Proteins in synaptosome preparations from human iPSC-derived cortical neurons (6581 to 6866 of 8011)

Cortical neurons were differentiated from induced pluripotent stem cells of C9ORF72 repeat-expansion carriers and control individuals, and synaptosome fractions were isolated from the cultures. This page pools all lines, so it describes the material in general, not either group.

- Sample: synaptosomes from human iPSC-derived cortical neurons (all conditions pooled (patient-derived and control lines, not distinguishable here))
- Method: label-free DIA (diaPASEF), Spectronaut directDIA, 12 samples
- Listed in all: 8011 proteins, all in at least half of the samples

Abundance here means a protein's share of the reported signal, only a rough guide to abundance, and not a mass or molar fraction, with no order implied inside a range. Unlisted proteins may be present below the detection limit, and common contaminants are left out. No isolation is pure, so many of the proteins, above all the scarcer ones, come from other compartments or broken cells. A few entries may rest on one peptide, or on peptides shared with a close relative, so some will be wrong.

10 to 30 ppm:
Gene,Protein name,Annotated in
ACOX2,Peroxisomal acyl-coenzyme A oxidase 2,peroxisome
ADCK5,Uncharacterized aarF domain-containing protein kinase 5,membrane
ADCY2,Adenylate cyclase type 2,membrane and cell membrane
ADHFE1,"Hydroxyacid-oxoacid transhydrogenase, mitochondrial",mitochondrion
AHCTF1,Protein ELYS,cytoplasm and nucleus
ALDH1L1,Cytosolic 10-formyltetrahydrofolate dehydrogenase,cytoplasm and cytosol
AMER3,APC membrane recruitment protein 3,cell membrane
ANAPC2,Anaphase-promoting complex subunit 2,
ANGPTL2,Angiopoietin-related protein 2,secreted
AP5Z1,AP-5 complex subunit zeta-1,cytoplasm and nucleus
ARID2,AT-rich interactive domain-containing protein 2,nucleus
ARID4B,AT-rich interactive domain-containing protein 4B,nucleus and cytoplasm
ARMCX1,Armadillo repeat-containing X-linked protein 1,mitochondrion
ATF2,Cyclic AMP-dependent transcription factor ATF-2,nucleus and cytoplasm
ATG13,Autophagy-related protein 13,cytoplasm and cytosol
ATP11A,Phospholipid-transporting ATPase IH,cell membrane and early endosome
ATRX,Transcriptional regulator ATRX,nucleus and chromosome
ATXN3,Ataxin-3,nucleus and lysosome
B9D1,B9 domain-containing protein 1,cytoplasm and cytoskeleton
BACE1,Beta-secretase 1,cell membrane and Golgi
BACH2,Transcription regulator protein BACH2,cytoplasm and nucleus
BAZ1B,Tyrosine-protein kinase BAZ1B,nucleus
BBC3,"Bcl-2-binding component 3, isoforms 1/2",mitochondrion
BBS7,BBSome complex member BBS7,cell projection and cilium membrane
BCL10,B-cell lymphoma/leukemia 10,cytoplasm and perinuclear region
BLOC1S4,Biogenesis of lysosome-related organelles complex 1 subunit 4,cytoplasm
BOLA3,BolA-like protein 3,mitochondrion
BTBD9,BTB/POZ domain-containing protein 9,
C17orf75,Protein Njmu-R1,Golgi and cytoplasmic vesicle
C1GALT1,Glycoprotein-N-acetylgalactosamine 3-beta-galactosyltransferase 1,membrane
C5orf22,UPF0489 protein C5orf22,
CA14,Carbonic anhydrase 14,membrane
CASC3,Protein CASC3,cytoplasm and perinuclear region
CCDC149,Coiled-coil domain-containing protein 149,
CCDC8,Coiled-coil domain-containing protein 8,cytoplasm and cytoskeleton
CCDC86,Coiled-coil domain-containing protein 86,nucleus and chromosome
CCDC9B,Coiled-coil domain-containing protein 9B,
CCKBR,Gastrin/cholecystokinin type B receptor,cell membrane
CCNT1,Cyclin-T1,nucleus
CD99L2,CD99 antigen-like protein 2,cell membrane and cell junction
CDK5RAP1,Mitochondrial tRNA methylthiotransferase CDK5RAP1,mitochondrion
CENPH,Centromere protein H,nucleus and chromosome
CEP250,Centrosome-associated protein CEP250,cytoplasm and perinuclear region
CEP63,Centrosomal protein of 63 kDa,cytoplasm and cytoskeleton
CEP68,Centrosomal protein of 68 kDa,cytoplasm and cytoskeleton
CEP83,Centrosomal protein of 83 kDa,cytoplasm and cytoskeleton
CHRAC1,Chromatin accessibility complex protein 1,nucleus
CLN3,Battenin,lysosome and late endosome
COA7,Cytochrome c oxidase assembly factor 7,mitochondrion
COBL,Protein cordon-bleu,cell membrane and cytoplasm
COL8A1,Collagen alpha-1(VIII) chain,secreted and extracellular space
CPNE7,Copine-7,cytoplasm and nucleus
CRIM1,Cysteine-rich motor neuron 1 protein,secreted and cell membrane
CTCF,Transcriptional repressor CTCF,nucleus and nucleoplasm
CTDP1,RNA polymerase II subunit A C-terminal domain phosphatase,nucleus and cytoplasm
CTDSP1,Carboxy-terminal domain RNA polymerase II polypeptide A small phosphatase 1,nucleus
DDX52,Probable ATP-dependent RNA helicase DDX52,nucleus and nucleolus
DDX54,ATP-dependent RNA helicase DDX54,nucleus and nucleolus
DDX56,Probable ATP-dependent RNA helicase DDX56,nucleus and nucleolus
DEF8,Differentially expressed in FDCP 8 homolog,
DENND4C,DENN domain-containing protein 4C,cytoplasmic vesicle membrane and cell membrane
DGCR2,Integral membrane protein DGCR2/IDD,membrane
DHX40,Probable ATP-dependent RNA helicase DHX40,
DIMT1,Dimethyladenosine transferase,nucleus and nucleoplasm
DNAJC1,DnaJ homolog subfamily C member 1,endoplasmic reticulum and nucleus
DOCK6,Dedicator of cytokinesis protein 6,cytoplasm and perinuclear region
DOCK9,Dedicator of cytokinesis protein 9,endomembrane system
DR1,Protein Dr1,nucleus
DYNC2H1,Cytoplasmic dynein 2 heavy chain 1,cytoplasm and cytoskeleton
DYNLT2B,Dynein light chain Tctex-type protein 2B,dynein axonemal particle
ECE1,Endothelin-converting enzyme 1,cell membrane
EDEM3,ER degradation-enhancing alpha-mannosidase-like protein 3,endoplasmic reticulum
ELOVL1,Very long chain fatty acid elongase 1,endoplasmic reticulum
EOLA1/EOLA2,Protein EOLA1,
EPHA10,Ephrin type-A receptor 10,cell membrane and secreted
EPHX2,Bifunctional epoxide hydrolase 2,cytoplasm and peroxisome
ERCC2,General transcription and DNA repair factor IIH helicase subunit XPD,nucleus and cytoplasm
ERCC4,DNA repair endonuclease XPF,nucleus and chromosome
ERCC5,DNA excision repair protein ERCC-5,nucleus and chromosome
FAAP100,Fanconi anemia core complex-associated protein 100,nucleus
FAM177A1,Protein FAM177A1,
FAM193A,Protein FAM193A,
FAM200C,Protein FAM200C,
FCHO1,F-BAR domain only protein 1,membrane and clathrin-coated pit
FGFR3,Fibroblast growth factor receptor 3,cell membrane and cytoplasmic vesicle
FGFRL1,Fibroblast growth factor receptor-like 1,membrane
FHL2,Four and a half LIM domains protein 2,cytoplasm and nucleus
FHOD3,FH1/FH2 domain-containing protein 3,cytoplasm and cytoskeleton
FLCN,Folliculin,lysosome and cytoplasm
FNBP4,Formin-binding protein 4,
FOXO1,Forkhead box protein O1,cytoplasm and nucleus
FPGS,"Folylpolyglutamate synthase, mitochondrial",mitochondrion and cytoplasm
FPGT,Fucose-1-phosphate guanylyltransferase,cytoplasm
FUT11,GDP-fucose protein O-fucosyltransferase 4,endoplasmic reticulum
FYCO1,FYVE and coiled-coil domain-containing protein 1,cytoplasmic vesicle and autophagosome
GLYR1,Cytokine-like nuclear factor N-PAC,nucleus and chromosome
GNAL,Guanine nucleotide-binding protein G(olf) subunit alpha,cell membrane
GOLGA1,Golgin subfamily A member 1,Golgi and cytoplasmic vesicle
GORASP1,Golgi reassembly-stacking protein 1,Golgi and endoplasmic reticulum
GPATCH2L,G patch domain-containing protein 2-like,
GPR158,Metabotropic glycine receptor,cell membrane and postsynaptic cell membrane
GPR50,Melatonin-related receptor,cell membrane and postsynaptic density
GPS2,G protein pathway suppressor 2,nucleus and mitochondrion
GPX8,Probable glutathione peroxidase 8,membrane
GRIN2B,"Glutamate receptor ionotropic, NMDA 2B",cell membrane and postsynaptic cell membrane
GRM7,Metabotropic glutamate receptor 7,cell membrane
GTF2H1,General transcription factor IIH subunit 1,nucleus
GTPBP10,GTP-binding protein 10,nucleus and nucleolus
GTPBP8,GTP-binding protein 8,
HAL,Histidine ammonia-lyase,
IFITM1,Interferon-induced transmembrane protein 1,cell membrane and lysosome
IFT46,Intraflagellar transport protein 46 homolog,cytoplasm and cytoskeleton
INSR,Insulin receptor,cell membrane and late endosome
INTS4,Integrator complex subunit 4,nucleus and cytoplasm
INTS7,Integrator complex subunit 7,nucleus and chromosome
IQSEC3,IQ motif and SEC7 domain-containing protein 3,cytoplasm and postsynaptic density
IREB2,Iron-responsive element-binding protein 2,cytoplasm
ISCA2,"Iron-sulfur cluster assembly 2 homolog, mitochondrial",mitochondrion
ITGA7,Integrin alpha-7,membrane
KAT7,Histone acetyltransferase KAT7,nucleus and chromosome
KCNIP4,Kv channel-interacting protein 4,cell membrane and cytoplasm
KCTD15,BTB/POZ domain-containing protein KCTD15,nucleus
KCTD16,BTB/POZ domain-containing protein KCTD16,presynaptic cell membrane and postsynaptic cell membrane
KDM2B,Lysine-specific demethylase 2B,nucleus and nucleolus
KDM3A,Lysine-specific demethylase 3A,cytoplasm and nucleus
KDM4A,Lysine-specific demethylase 4A,nucleus
KIF26A,Kinesin-like protein KIF26A,cytoplasm and cytoskeleton
KIFC1,Kinesin-like protein KIFC1,nucleus and cytoplasm
KLF13,Krueppel-like factor 13,nucleus
KLHL8,Kelch-like protein 8,
LAMA5,Laminin subunit alpha-5,secreted and extracellular space
LMF2,Lipase maturation factor 2,endoplasmic reticulum
LPIN2,Phosphatidate phosphatase LPIN2,nucleus and cytoplasm
LRP1B,Low-density lipoprotein receptor-related protein 1B,membrane
LRRC14,Leucine-rich repeat-containing protein 14,cytoplasm
LRWD1,Leucine-rich repeat and WD repeat-containing protein 1,nucleus and chromosome
LSM5,U6 snRNA-associated Sm-like protein LSm5,nucleus
LYAR,Cell growth-regulating nucleolar protein,nucleus and nucleolus
LYRM9,LYR motif-containing protein 9,
MALT1,Mucosa-associated lymphoid tissue lymphoma translocation protein 1,cytoplasm and perinuclear region
MAN2A2,Alpha-mannosidase 2x,Golgi
MARF1,Meiosis regulator and mRNA stability factor 1,peroxisome
MAX,Protein max,nucleus and cell projection
MED24,Mediator of RNA polymerase II transcription subunit 24,nucleus
MED26,Mediator of RNA polymerase II transcription subunit 26,nucleus
MFHAS1,Malignant fibrous histiocytoma-amplified sequence 1,cytoplasm
MGAT2,"Alpha-1,6-mannosyl-glycoprotein 2-beta-N-acetylglucosaminyltransferase",Golgi
MKRN3,E3 ubiquitin-protein ligase makorin-3,nucleus
MT-CO3,Cytochrome c oxidase subunit 3,mitochondrion
MT2A/MT1G/MT1X,Metallothionein-2,
MTG1,Mitochondrial ribosome-associated GTPase 1,mitochondrion
MTNAP1,Mitochondrial nucleoid-associated protein 1,mitochondrion
NADK,NAD kinase,
NATD1,Protein NATD1,
NBR1,Next to BRCA1 gene 1 protein,cytoplasm and cytoplasmic vesicle
NEDD4,E3 ubiquitin-protein ligase NEDD4,cytoplasm and nucleus
NENF,Neudesin,secreted and extracellular space
NKRF,NF-kappa-B-repressing factor,nucleus and nucleolus
NLRX1,NLR family member X1,mitochondrion
NOS1,Nitric oxide synthase 1,cell membrane and sarcolemma
NOS1AP,Carboxyl-terminal PDZ ligand of neuronal nitric oxide synthase protein,cell projection and filopodium
NOTCH3,Neurogenic locus notch homolog protein 3,cell membrane and nucleus
NPDC1,Neural proliferation differentiation and control protein 1,membrane
NPTXR,Neuronal pentraxin receptor,membrane
NT5M,"5'(3')-deoxyribonucleotidase, mitochondrial",mitochondrion
NTN4,Netrin-4,secreted and extracellular space
NXPH1,Neurexophilin-1,secreted
ODF2,Outer dense fiber protein 2,cytoplasm and cytoskeleton
OLFM1,Noelin,secreted and synapse
OSTM1,Osteopetrosis-associated transmembrane protein 1,lysosome
PARN,Poly(A)-specific ribonuclease PARN,nucleus and cytoplasm
PARP2,Poly [ADP-ribose] polymerase 2,nucleus and chromosome
PCDHB15,Protocadherin beta-15,cell membrane
PDE4A,"3',5'-cyclic-AMP phosphodiesterase 4A",cytoplasm and perinuclear region
PEX12,Peroxisome assembly protein 12,peroxisome
PGAP4,GPI-N-acetylgalactosamine transferase PGAP4,Golgi
PHF3,PHD finger protein 3,
PHKA1,"Phosphorylase b kinase regulatory subunit alpha, skeletal muscle isoform",cell membrane
PI15,Peptidase inhibitor 15,secreted
PIBF1,Progesterone-induced-blocking factor 1,cytoplasm and cytoskeleton
PIMREG,Protein PIMREG,nucleus and nucleolus
PLD2,Phospholipase D2,cell membrane
PLEKHG1,Pleckstrin homology domain-containing family G member 1,
PMM1,Phosphomannomutase 1,cytoplasm
PNO1,RNA-binding protein PNO1,nucleus and nucleolus
POC5,Centrosomal protein POC5,cytoplasm and cytoskeleton
POLR1A,DNA-directed RNA polymerase I subunit RPA1,nucleus and nucleolus
POLR2J/POLR2J2/POLR2J3,DNA-directed RNA polymerase II subunit RPB11-a,nucleus
POLRMT,"DNA-directed RNA polymerase, mitochondrial",mitochondrion
POMGNT1,"Protein O-linked-mannose beta-1,2-N-acetylglucosaminyltransferase 1",Golgi
POMT2,Protein O-mannosyl-transferase 2,endoplasmic reticulum
POU3F2,"POU domain, class 3, transcription factor 2",nucleus
PRKCZ,Protein kinase C zeta type,cytoplasm and endosome
PROSER1,Proline and serine-rich protein 1,
PSEN1,Presenilin-1,endoplasmic reticulum and Golgi
PYGM,"Glycogen phosphorylase, muscle form",
RAB15,Ras-related protein Rab-15,cell membrane
RAB29,Ras-related protein Rab-7L1,cell membrane and cytoplasm
RBM23,Probable RNA-binding protein 23,nucleus
RBM34,RNA-binding protein 34,nucleus and nucleolus
RBM45,RNA-binding protein 45,cytoplasm and nucleus
RCBTB1,RCC1 and BTB domain-containing protein 1,nucleus
REEP6,Receptor expression-enhancing protein 6,endoplasmic reticulum and cytoplasmic vesicle
RELL2,RELT-like protein 2,cell membrane
RGMB,Repulsive guidance molecule B,cell membrane and membrane raft
RHOJ,Rho-related GTP-binding protein RhoJ,cell membrane
RMI2,RecQ-mediated genome instability protein 2,nucleus
RNF138,E3 ubiquitin-protein ligase RNF138,chromosome
RNF213,E3 ubiquitin-protein ligase RNF213,cytoplasm and cytosol
RPP40,Ribonuclease P protein subunit p40,nucleus and nucleolus
RRP15,RRP15-like protein,
RYBP,RING1 and YY1-binding protein,nucleus and cytoplasm
SAMD1,Sterile alpha motif domain-containing protein 1,nucleus and chromosome
SBK1,Serine/threonine-protein kinase SBK1,cytoplasm
SCG3,Secretogranin-3,cytoplasmic vesicle and secretory vesicle
SCN2A,Sodium channel protein type 2 subunit alpha,cell membrane
SDE2,Splicing regulator SDE2,nucleus and cytoplasm
SEC14L1,SEC14-like protein 1,cytoplasm and Golgi
SETDB1,Histone-lysine N-methyltransferase SETDB1,nucleus and cytoplasm
SGCB,Beta-sarcoglycan,cell membrane and sarcolemma
SH3BP5,SH3 domain-binding protein 5,cytoplasmic vesicle membrane and mitochondrion
SHISA6,Protein shisa-6,membrane and postsynaptic density
SKI,Ski oncogene,nucleus
SLC17A7,Vesicular glutamate transporter 1,cytoplasmic vesicle and secretory vesicle
SLC25A27,Mitochondrial uncoupling protein 4,mitochondrion
SLC25A28,Mitoferrin-2,mitochondrion
SLC25A51,Mitochondrial nicotinamide adenine dinucleotide transporter SLC25A51,mitochondrion
SLC37A3,Sugar phosphate exchanger 3,endoplasmic reticulum and lysosome
SLC6A6,Sodium- and chloride-dependent taurine transporter,cell membrane
SLITRK3,SLIT and NTRK-like protein 3,membrane
SLITRK4,SLIT and NTRK-like protein 4,membrane and cell membrane
SMARCD2,SWI/SNF-related matrix-associated actin-dependent regulator of chromatin subfamily D member 2,nucleus
SMC6,Structural maintenance of chromosomes protein 6,nucleus and chromosome
SNX13,Sorting nexin-13,early endosome membrane
SNX8,Sorting nexin-8,early endosome membrane
SPATA18,Mitochondria-eating protein,cytoplasm and cytosol
SPPL3,Signal peptide peptidase-like 3,endoplasmic reticulum and Golgi
SRSF8,Serine/arginine-rich splicing factor 8,nucleus
STOM,Stomatin,cell membrane and cytoplasm
SUFU,Suppressor of fused homolog,cytoplasm and nucleus
SULF1,Extracellular sulfatase Sulf-1,endoplasmic reticulum and Golgi
TACC1,Transforming acidic coiled-coil-containing protein 1,cytoplasm and nucleus
TAF10,Transcription initiation factor TFIID subunit 10,nucleus
TAF3,Transcription initiation factor TFIID subunit 3,nucleus
TAP2,Antigen peptide transporter 2,endoplasmic reticulum
TASOR2,Protein TASOR 2,
TBC1D22B,TBC1 domain family member 22B,
TCAF2,TRPM8 channel-associated factor 2,cell membrane
TCF12,Transcription factor 12,nucleus
TDP2,Tyrosyl-DNA phosphodiesterase 2,nucleus and pml body
TMCC3,Transmembrane and coiled-coil domain protein 3,endoplasmic reticulum
TMEM131,Transmembrane protein 131,membrane
TNFRSF21,Tumor necrosis factor receptor superfamily member 21,cell membrane
TNKS,Poly [ADP-ribose] polymerase tankyrase-1,cytoplasm and Golgi
TOR3A,Torsin-3A,cytoplasm and endoplasmic reticulum
TOX4,TOX high mobility group box family member 4,nucleus and chromosome
TPGS2,Tubulin polyglutamylase complex subunit 2,cytoplasm and cytoskeleton
TPST1,Protein-tyrosine sulfotransferase 1,Golgi
TRIM16,Tripartite motif-containing protein 16,cytoplasm
TRIM65,E3 ubiquitin-protein ligase TRIM65,cytoplasm
TRIM68,E3 ubiquitin-protein ligase TRIM68,cytoplasm and perinuclear region
TRMT2A,tRNA (uracil-5-)-methyltransferase homolog A,cytoplasm and cytosol
TRPT1,tRNA 2'-phosphotransferase 1,
TTC8,Tetratricopeptide repeat protein 8,cytoplasm and cytoskeleton
TUT4,Terminal uridylyltransferase 4,nucleus and cytoplasm
UACA,Uveal autoantigen with coiled-coil domains and ankyrin repeats,nucleus and cytoplasm
UBE2G2,Ubiquitin-conjugating enzyme E2 G2,endoplasmic reticulum and lipid droplet
UBR2,E3 ubiquitin-protein ligase UBR2,nucleus and chromosome
UCK1,Uridine-cytidine kinase 1,
UFM1,Ubiquitin-fold modifier 1,nucleus and cytoplasm
UNC5A,Netrin receptor UNC5A,cell membrane and membrane raft
USP16,Ubiquitin carboxyl-terminal hydrolase 16,nucleus and cytoplasm
USP32,Ubiquitin carboxyl-terminal hydrolase 32,Golgi
UTP14A,U3 small nucleolar RNA-associated protein 14 homolog A,nucleus and nucleolus
VAMP4,Vesicle-associated membrane protein 4,Golgi
VASH2,Tubulinyl-Tyr carboxypeptidase 2,cytoplasm and secreted
VHL,von Hippel-Lindau disease tumor suppressor,cytoplasm and cell membrane
WAPL,Wings apart-like protein homolog,nucleus and chromosome
WDR73,Integrator complex assembly factor WDR73,cytoplasm and cytoskeleton
WEE1,Wee1-like protein kinase,nucleus
ZBED3,Zinc finger BED domain-containing protein 3,cytoplasm and membrane
ZDHHC2,Palmitoyltransferase ZDHHC2,postsynaptic density and postsynaptic recycling endosome membrane
ZDHHC20,Palmitoyltransferase ZDHHC20,Golgi and cell membrane
ZMYM2,Zinc finger MYM-type protein 2,nucleus
ZNF22,Zinc finger protein 22,nucleus
ZWILCH,Protein zwilch homolog,chromosome and centromere